**GLYMA_12G017100 Bet_v_1 domain-containing protein in Glycine max**

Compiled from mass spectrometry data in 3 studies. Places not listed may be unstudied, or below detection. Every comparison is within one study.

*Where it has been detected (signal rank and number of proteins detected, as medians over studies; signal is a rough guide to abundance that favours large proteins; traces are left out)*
- root | rank 1900 of 5500 (1 study)
- alternative protein food | rank 1700 of 4300 (1 study)
- leaf | rank 4500 of 7200 (1 study)

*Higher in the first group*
- roots including hypocotyl of 4-day-old soybean seedlings, cultivar Enrei | flooding (2 days) vs non-flooded, in wild type | 1.6× (n=3)